**Homo sapiens Interleukin-11 (IL11) [P20809]**

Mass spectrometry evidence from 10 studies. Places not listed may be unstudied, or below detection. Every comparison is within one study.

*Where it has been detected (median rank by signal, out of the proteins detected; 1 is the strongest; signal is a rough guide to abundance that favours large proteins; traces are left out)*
DKFZ-BT66 cells: #3000 of 5700 (1 study)
DKFZ-BT40 cells: #3600 of 5600 (1 study)

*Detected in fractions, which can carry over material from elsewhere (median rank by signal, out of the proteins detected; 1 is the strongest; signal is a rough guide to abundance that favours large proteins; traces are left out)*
fibroblasts, culture medium: #170 of 1300 (1 study)

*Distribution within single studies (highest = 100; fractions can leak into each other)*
NCI-H1975 cells culture medium 100

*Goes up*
elesclomol with CuCl2 vs vehicle (DMSO) — human HT-1080 fibrosarcoma cells — 5.9-fold (n=3)
RSL3 vs vehicle (DMSO) — human HT-1080 fibrosarcoma cells — 1.3-fold (n=3)
8 uM Bortezomib (4 h) vs untreated, proliferative cells — human IMR90 lung fibroblasts — quantified only in Prolif. + Bortezomib (n=4)
8 uM Bortezomib (4 h) vs untreated, senescent cells — human IMR90 lung fibroblasts — quantified only in Senescent + Bortezomib (n=4)
TGF-β1 (24 h) vs untreated — culture medium of human kidney PDGFRβ+ mesenchymal cells — 3.2-fold (n=3)
TGF-β1 (48 h) vs untreated — culture medium of human kidney PDGFRβ+ mesenchymal cells — 2.8-fold (n=3)
TGF-β1 (72 h) vs untreated — culture medium of human kidney PDGFRβ+ mesenchymal cells — 2-fold (n=3)
TGF-β1 (96 h) vs untreated — culture medium of human kidney PDGFRβ+ mesenchymal cells — 2.7-fold (n=3)
TGF-β1 vs untreated — human LX-2 hepatic stellate cell line lysates — 4.3-fold (n=6)
TGF-β1 vs untreated — conditioned medium of human LX-2 hepatic stellate cell line — 7.9-fold (n=4)
TGFb1 (20 ng/ml, 5 h) vs untreated, both with control siRNA — conditioned medium of immortalized Duchenne muscular dystrophy human myotubes — 9.2-fold (n=3)

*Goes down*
STM METTL3 inhibitor vs DMSO — secreted proteins in conditioned medium of cultured human cells — 1.9-fold (n=4)
palbociclib (7 days) vs DMSO — serum-free culture medium of human MDA-MB-231 breast cancer cells — 2.1-fold (n=3)